# At2g16630 Pollen Ole e 1 allergen and extensin family protein, Arabidopsis thaliana

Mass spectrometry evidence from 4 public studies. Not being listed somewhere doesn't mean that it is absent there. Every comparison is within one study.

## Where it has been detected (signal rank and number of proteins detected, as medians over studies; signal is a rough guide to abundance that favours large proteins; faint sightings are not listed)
leaf: rank 2000 of 4300 (1 study)
shoot: rank 2400 of 6100 (2 studies, 1500 to 3400)

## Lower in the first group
Arabidopsis thaliana Col-0 plants; nitrogen starvation vs control with nitrogen: 1.8-fold (n=4)